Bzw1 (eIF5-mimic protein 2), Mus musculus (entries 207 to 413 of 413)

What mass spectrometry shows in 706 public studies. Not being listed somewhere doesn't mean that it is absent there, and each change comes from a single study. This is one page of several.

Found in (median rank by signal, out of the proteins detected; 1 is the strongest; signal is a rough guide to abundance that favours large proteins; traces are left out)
* subcutaneous white adipose tissue: rank 1400 of 6100 (3 studies, 1200 to 1700)
* peritoneal mast cells: rank 1200 of 4700 (1 study)
* calvarial osteoblasts: rank 1200 of 4800 (1 study)
* mIMCD-3 cells: rank 1300 of 5100 (2 studies, 930 to 1600)
* prefrontal cortex: rank 1400 of 5600 (4 studies, 780 to 1800)
* liver: rank 1300 of 4800 (85 studies, middle half 910 to 1500)
* forebrain: rank 1600 of 7600 (1 study)
* intestine: rank 1400 of 6000 (4 studies, 1000 to 1700)
* round spermatids: rank 1500 of 6100 (2 studies, 940 to 2000)
* brainstem: rank 1400 of 5000 (2 studies, 1100 to 1600)
* intestinal epithelial cells: rank 1600 of 7300 (1 study)
* lung: rank 1500 of 5700 (19 studies, middle half 1100 to 1800)
* RIL-175 cells: rank 840 of 1900 (1 study)
* Hoxb8-derived macrophages: rank 1300 of 4300 (1 study)
* peritoneal macrophages: rank 1600 of 6800 (1 study)
* tendon: rank 1200 of 3600 (1 study)
* diaphragm: rank 1600 of 6100 (1 study)
* pancreatic islets: rank 1500 of 5900 (5 studies, 1500 to 3000)
* osteoclasts: rank 1200 of 3400 (1 study)
* embryo: rank 1500 of 5400 (2 studies, 310 to 2700)
* Hoxb8-derived neutrophils: rank 1300 of 3900 (1 study)
* muscle-tendon junction: rank 1200 of 3400 (1 study)
* cornea: rank 710 of 1100 (1 study)
* bone marrow inflammatory monocytes: rank 1700 of 6700 (1 study)
* monocytic MDSCs: rank 930 of 1900 (1 study)
* right atrium: rank 1600 of 5500 (2 studies, 1400 to 1800)
* mast cells: rank 1700 of 6600 (1 study)
* glomerulus: rank 1400 of 4200 (5 studies, 1100 to 4400)
* cerebral cortex: rank 1500 of 4800 (14 studies, middle half 1000 to 2000)
* brain: rank 1700 of 5700 (36 studies, middle half 970 to 2200)
* synovial fluid: rank 980 of 2000 (1 study)
* oocytes: rank 1300 of 3600 (4 studies, 1100 to 1600)
* lacrimal gland: rank 850 of 1500 (1 study)
* Y1 cells: rank 1300 of 3400 (1 study)
* cecum: rank 1500 of 4200 (1 study)
* spinal cord: rank 1300 of 3300 (4 studies, 1100 to 1600)
* left atrium: rank 1700 of 5300 (2 studies, 1500 to 1800)
* 8-cell embryo: rank 1100 of 2400 (3 studies, 810 to 1200)
* 2-cell embryo: rank 1100 of 2200 (1 study)
* colon epithelium (Mus musculus with Citrobacter rodentium): rank 1800 of 6300 (1 study)
* skeletal muscle: rank 1400 of 3600 (11 studies, middle half 1300 to 1900)
* activated T cells: rank 1100 of 2300 (1 study)
* mesangial cells: rank 1400 of 3500 (1 study)
* cortical thymic epithelial cells: rank 1300 of 2900 (1 study)
* sciatic nerve: rank 1800 of 5500 (6 studies, 560 to 2500)
* olfactory bulb: rank 1400 of 3600 (3 studies, 1200 to 2600)
* astrocytes: rank 2000 of 6800 (2 studies, 1900 to 2000)
* cardiomyocytes: rank 1500 of 3900 (2 studies, 1100 to 1900)
* prostate: rank 1300 of 3100 (2 studies, 1100 to 1500)
* gastrocnemius muscle: rank 1500 of 4100 (3 studies, 1000 to 1900)
* glomerular endothelial cells: rank 1500 of 4000 (1 study)
* quadriceps muscle: rank 1700 of 4700 (2 studies, 750 to 2600)
* tibialis anterior muscle: rank 1400 of 3000 (1 study)
* superior mesenteric artery: rank 1200 of 2400 (1 study)
* right ventricle: rank 1800 of 4900 (3 studies, 1700 to 2900)
* brown adipose tissue: rank 1700 of 4700 (8 studies, middle half 1200 to 1900)
* LSK hematopoietic stem and progenitor cells: rank 990 of 1500 (1 study)
* cultured hippocampal neurons: rank 1700 of 4400 (1 study)
* dentate gyrus granule cell layer: rank 1600 of 3700 (1 study)
* splenic red pulp macrophages: rank 2100 of 6400 (1 study)
* bone marrow-derived macrophages (Mus musculus with Mycobacterium avium): rank 1200 of 2100 (1 study)
* cerebellum: rank 2100 of 6300 (6 studies, 990 to 2700)
* TtT/GF cells: rank 1200 of 2000 (1 study)
* hippocampal graft (Homo sapiens with Mus musculus): rank 2300 of 7600 (1 study)
* liver endothelial cells: rank 1700 of 4100 (1 study)
* hippocampal CA pyramidal cell layer: rank 1600 of 3800 (1 study)
* E0771 cells: rank 2100 of 6000 (1 study)
* hippocampus: rank 1900 of 4900 (30 studies, middle half 1400 to 2200)
* aorta: rank 1800 of 4400 (3 studies, 1200 to 2500)
* cortical GFP-negative cells: rank 1700 of 3900 (2 studies, 1600 to 1900)
* 4-cell embryo: rank 1300 of 2000 (3 studies, 950 to 1400)
* nucleus accumbens: rank 2100 of 5400 (1 study)
* MIN6 cells: rank 2200 of 5600 (2 studies, 1300 to 3000)
* full-grown oocytes: rank 1600 of 3200 (2 studies, 1200 to 2000)
* sperm: rank 2000 of 4600 (2 studies, 1700 to 2300)
* retina: rank 2000 of 4800 (7 studies, 990 to 2600)
* late 2-cell embryo: rank 2200 of 5200 (2 studies, 1700 to 2600)
* heart: rank 2000 of 4500 (19 studies, middle half 1600 to 2600)
* 1-cell embryo: rank 1300 of 2000 (2 studies, 1100 to 1600)
* striatum: rank 2300 of 5700 (7 studies, 740 to 2700)
* blood plasma: rank 1500 of 2400 (1 study)
* cerebrospinal fluid: rank 1600 of 2800 (1 study)
* brain endothelial cells: rank 2100 of 4300 (4 studies, 910 to 3000)
* C2C12 myotubes: rank 2000 of 3700 (4 studies, 1000 to 2600)
* mini-oocytes: rank 2500 of 6000 (1 study)
* ventral tegmental area: rank 1900 of 3200 (1 study)
* corpus callosum: rank 2400 of 5100 (2 studies, 2300 to 2500)
* oocytes and preimplantation embryos: rank 1700 of 2600 (1 study)
* soleus muscle: rank 2400 of 4900 (4 studies, 2000 to 2800)
* left ventricle: rank 2400 of 4900 (4 studies, 1800 to 2800)
* MII oocytes: rank 2600 of 5200 (2 studies, 2100 to 3200)
* late 1-cell embryo: rank 2700 of 5200 (2 studies, 2100 to 3200)
* mixed forebrain culture: rank 2200 of 3300 (1 study)
* hypothalamus: rank 3300 of 6300 (5 studies, 1400 to 3500)

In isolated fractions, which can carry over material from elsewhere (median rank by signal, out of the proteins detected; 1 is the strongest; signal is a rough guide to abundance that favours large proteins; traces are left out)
* C2C12 cells, cytoplasm: rank 290 of 6900 (1 study)
* stem cells, chromatin: rank 240 of 4300 (1 study)
* liver, extracellular matrix: rank 260 of 2800 (1 study)
* bone marrow, cytoplasm: rank 420 of 7300 (1 study)
* gastrocnemius muscle, soluble fraction: rank 460 of 4300 (1 study)
* small intestinal epithelial cells, cytosol: rank 580 of 4900 (1 study)
* primary myoblasts, cytoplasm: rank 520 of 3800 (1 study)
* hepatic stellate cells, cytosol: rank 470 of 3100 (1 study)
* J774 macrophages, light membranes: rank 490 of 3100 (1 study)
* cytotoxic T cells, culture medium: rank 290 of 1000 (1 study)
* T-cell blasts, T-cell immunological synaptosomes: rank 520 of 3300 (1 study)
* cytotoxic T cells, extracellular vesicles: rank 370 of 1500 (1 study)
* iKras PDAC cells, OOPS organic phase: rank 480 of 2600 (1 study)
* liver, post-nuclear supernatant: rank 600 of 3800 (1 study)
* bone marrow neutrophils, neutrophil extracellular traps (Mus musculus with SFTS virus): rank 630 of 4200 (1 study)
* dermal microvascular endothelial cells, extracellular vesicles: rank 570 of 3300 (1 study)
* mesothelial cells, cytosol: rank 650 of 4200 (1 study)
* embryonic stem cells, chromatin: rank 760 of 5700 (2 studies, 710 to 810)
* embryonic fibroblasts, membranes: rank 620 of 3700 (1 study)
* brain microvessels, microvascular fragments: rank 980 of 9100 (1 study)
* embryonic stem cells, cytosol: rank 610 of 3300 (1 study)
* bone marrow neutrophils, neutrophil extracellular traps: rank 730 of 4600 (1 study)
* hepatic stellate cells, membranes: rank 660 of 3900 (1 study)
* blood plasma, extracellular vesicles: rank 440 of 1700 (2 studies, 400 to 480)
* astrocytes, culture medium: rank 660 of 3400 (1 study)
* bone marrow, membranes: rank 1100 of 8500 (1 study)
* inferior colliculus, synaptosome-enriched P2 fraction: rank 860 of 4700 (1 study)
* T-cell blasts, exosomes: rank 760 of 3500 (1 study)
* lung, extracellular vesicles: rank 820 of 3600 (1 study)
* embryonic stem cells, nuclear extract: rank 780 of 3200 (2 studies, 500 to 1100)
* embryonic stem cells, nucleus: rank 900 of 4200 (3 studies, 300 to 1300)
* cerebral cortex, cytosol: rank 1300 of 8200 (1 study)
* brown adipose tissue, mitochondria: rank 960 of 4300 (1 study)
* iKras PDAC cells, RNA-bound proteins (OOPS interface): rank 750 of 2600 (1 study)
* pluripotent stem cells, chromatin: rank 1100 of 5600 (1 study)
* heart left ventricle, soluble fraction: rank 950 of 3800 (1 study)
* small intestinal epithelial cells, membranes: rank 1300 of 6400 (1 study)
* epiblast stem cells, chromatin: rank 1000 of 4000 (1 study)
* cortical neuron soma, soma: rank 1300 of 5800 (1 study)
* hippocampus, cytosol: rank 1600 of 7800 (1 study)
* gonadal white adipocytes, culture medium: rank 1500 of 6900 (1 study)
* liver, cytoplasm: rank 1500 of 6600 (1 study)
* mesothelial cells, membranes: rank 1500 of 6000 (1 study)
* early differentiated embryonic stem cells, chromatin: rank 1200 of 4200 (1 study)
* C2C12 cells, nucleus: rank 1700 of 5800 (1 study)
* liver, nuclear extract: rank 1800 of 6500 (1 study)
* cerebral cortex, synaptoneurosomes: rank 2100 of 8600 (1 study)
* cerebral cortex, synaptosomes: rank 2300 of 8100 (1 study)

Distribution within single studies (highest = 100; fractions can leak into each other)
* liver 100, kidney 63, brain 57
* thymus 100, spleen 45, lung 15, kidney 3
* blastocyst 100, morula 67, 8-cell embryo 62, 4-cell embryo 48, down to late 1-cell embryo 28
* bone marrow 100, spleen 99, stomach 77, kidney 73, down to heart 24
* paw skin 100, dorsal root ganglion 37, sciatic nerve 21, dorsal spinal cord 21
* fractions of neural stem cells: cytosol 100, whole 70, nucleus 16
* fractions of 4T1 cells: blebbisomes 100, large extracellular vesicles 83, small extracellular vesicles 83, 2800 g pellet 60, down to motile vesicles 21

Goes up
* splenic B cells from Cd23-cre mice activated for 24 h on CD40L-expressing feeder cells with IL-4; Eif4a1 knockout vs wild type: 1.6x (n=3)
* primary B cells from mouse lymph nodes; activated vs naive: 2x (n=3)
* CD19+ B cells sorted from lymph nodes of adult C57BL/6 mice; LPS and IL-4 (24 h) vs naive: 1.9x (n=3)
* B cells purified from lymph nodes of adult C57BL/6 mice; anti-IgM (40 h) vs naive: 1.8x (n=3)
* B cells purified from lymph nodes of adult C57BL/6 mice; anti-IgM + anti-CD40 (40 h) vs naive: 1.7x (n=3)
* B cells purified from lymph nodes of adult C57BL/6 mice; anti-IgM + anti-CD40 + IL-4 (40 h) vs naive: 1.8x (n=3)
* B cells purified from lymph nodes of adult C57BL/6 mice; anti-IgM + IL-4 (40 h) vs naive: 1.6x (n=3)
* blastocysts from C57BL/6J female x PWK/PhJ male mice, cultured in vitro from 8-cell embryos vs full-grown oocytes of C57BL/6J female mice; blastocyst vs full-grown oocyte: 3.7x (n=2)
* CD8+ T cells from wild-type mice; CD3/CD28 stimulation for 48 h vs not stimulated, Foxk1 knockout: 1.9x (n=4)
* epididymal visceral white adipose tissue of mice; 4 weeks high-fat diet then 4 weeks chow vs 8 weeks regular chow: 1.7x (n=5)
* mouse embryonic stem cell-derived gastruloids; 72 h vs 0 h: 1.6x (n=3)
* mouse embryonic stem cell-derived gastruloids; 96 h vs 0 h: 1.5x (n=3)
* mouse embryonic stem cell-derived gastruloids; 120 h vs 0 h: 1.8x (n=3)
* kidney of adult mice; unilateral ureteral obstruction vs sham operation: 1.5x (n=5)
* lung tissue of mice; bleomycin vs saline, in Vcan heterozygous mice: 2.6x (n=3)
* mouse MBEC4 brain microvascular endothelial cells; low arginine vs normal arginine medium, both with DMSO: 1.7x (n=3)
* mouse MBEC4 brain microvascular endothelial cells; low arginine vs normal arginine medium, both with GCN2iB: 1.6x (n=3)
* naive CD4+ T cells purified from spleens of mice; 24 h activation with anti-CD3/CD28 vs resting, young mice: 1.7x (n=3)
* right ventricle of mice; Pkp2 conditional knockout vs control: 1.6x (n=5)
* flow-sorted splenic CD4+ T cells from Plasmodium chabaudi-infected mice at day 6 of infection; activated (CD11a-positive) vs control (CD11a-negative) CD4+ T cells, in wild-type mice: 1.8x (n=3)
* flow-sorted splenic CD4+ T cells from Plasmodium chabaudi-infected mice at day 6 of infection; activated (CD11a-positive) vs control (CD11a-negative) CD4+ T cells, in P2rx7 knockout mice: 1.9x (n=3)
* visceral white adipose tissue of adult male C57BL/6 mice; high-fat diet in low responders vs control diet: 1.5x (n=6)

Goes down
* conditioned medium of lethally irradiated mouse 3T3-J2 fibroblast feeder cells; low-quality vs standard-quality feeder layer, medium at 16 h: 2.1x (n=3)
* 3T3-L1 adipocytes differentiated in culture; Lactobacillus reuteri lysate vs untreated, day 8 of differentiation: 2x (n=4)
* brain of C57BL/6J mice; 4 weeks vs 1 week of age: 2.5x (n=9)
* chromatin purified by SPACE from 46C mouse embryonic stem cells; 2i + LIF medium vs serum + LIF medium: 1.8x (n=2)
* mouse E14 embryonic stem cells cultured without feeders; hypoxia (2% O2, 7 days) vs normoxia (20% O2): 1.5x (n=2)
* neutrophils differentiated from mouse Hoxb8 cells for 4 days vs mouse Hoxb8 cell-derived progenitors, before differentiation; day 4 neutrophils vs day 0 progenitors, control cells: 2x (n=3)
* kidney of C57BL/6J mice; 4 weeks vs 1 week of age: 1.5x (n=10)
* whole lenses of 3-month-old C57BL/6 mice; Crybb3 promoter deletion vs wild type, 3 months old: 1.6x (n=2)
* matrix vesicles isolated from extracellular matrix of MC3T3-E1 mouse osteoblast cultures; day 21 vs day 7 of osteogenic differentiation: 1.5x (n=3)
* allograft tumors of mouse melanoma cells grown in C57BL/6 mice; Ndufs4 knockout vs non-targeting control: 1.3x (n=4)
* oocytes isolated from mouse ovaries; postnatal day 15 vs day 10: 1.9x (n=6)

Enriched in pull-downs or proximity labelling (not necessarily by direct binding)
* immunoprecipitates from adult mouse brain lysates; anti-Gαo immunoprecipitate (GDP-treated lysate) vs control IgG immunoprecipitate: quantified only in Gαo GDP (n=3)
* streptavidin pull-downs of biotinylated proteins from BV-2 mouse microglia expressing TurboID alone vs streptavidin pull-downs of biotinylated proteins from untransduced BV-2 mouse microglia; TurboID-expressing cells vs untransduced cells, both with biotin and PBS: 3x (n=3)
* Strep-Tactin pull-downs from short-term expanded primary CD4+ T cells of mice; CD5-OST pull-down vs wild-type control pull-down, not stimulated: 9.9x (n=3)
* Strep-Tactin pull-downs from short-term expanded primary CD4+ T cells of mice; CD5-OST pull-down vs wild-type control pull-down, anti-CD3 and anti-CD4 stimulation for 30 s: 10x (n=3)
* Strep-Tactin pull-downs from short-term expanded primary CD4+ T cells of mice; CD5-OST pull-down vs wild-type control pull-down, anti-CD3 and anti-CD4 stimulation for 120 s: 7.6x (n=3)
* Strep-Tactin pull-downs from short-term expanded primary CD4+ T cells of mice; CD5-OST pull-down vs wild-type control pull-down, anti-CD3 and anti-CD4 stimulation for 300 s: 8.5x (n=3)
* Strep-Tactin pull-downs from short-term expanded primary CD4+ T cells of mice; CD5-OST pull-down vs wild-type control pull-down, pervanadate for 300 s: 6.7x (n=3)

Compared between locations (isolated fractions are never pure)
* extracellular vesicles from mouse 4T1 breast cancer cells; MoVes vs small EVs: 3.6x lower (n=3)
* extracellular vesicles from mouse 4T1 breast cancer cells; MoVes vs large EVs: 4.6x lower (n=3)
* Mus musculus; brain capillary fraction vs whole brain lysate: 1.7x lower (n=4)
* Mus musculus; dorsal spinal cord vs dorsal root ganglia: 1.8x lower (n=6)
* Mus musculus nuclear extract; kidney vs liver, ZT4: 1.9x lower (n=3)
* Mus musculus nuclear extract; kidney vs liver, ZT7: 1.5x lower (n=3)
* Mus musculus; liver vs brain: 1.7x higher (n=2)
* Mus musculus; liver vs brain: 1.6x higher (n=2)
* Mus musculus; lung vs kidney: 4.4x higher (n=3)
* Mus musculus nuclear extract; lung vs liver, ZT7: 2x lower (n=3)
* Mus musculus nuclear extract; lung vs liver, ZT10: 2.1x lower (n=3)
* mouse neural stem cells; nucleus vs whole cell input: 3.6x lower (n=4)
* mouse neural stem cells; nucleus vs cytosol: 5.1x lower (n=4)
* Mus musculus; outer nuclear layer vs photoreceptor segments, in control mice: 4.1x lower (n=6)
* Mus musculus T-cell blasts; exosomes vs parental cell lysate: 2.4x lower (n=3)
* Mus musculus; thymus vs spleen: 1.7x higher (n=3)

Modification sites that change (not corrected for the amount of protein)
* S12 phosphorylation (Q9CQC6): quiescent primary lung fibroblasts from mice, grown to confluence in culture; 32 °C vs 37 °C, both in 350 mOsm/l medium: 2.1x lower (n=2)
* S411 phosphorylation (Q9CQC6): cultured hippocampal neurons from mouse embryos (DIV21); high KCl (56 mM, 5 min) vs low KCl (5.6 mM, 5 min): 2x higher (n=4)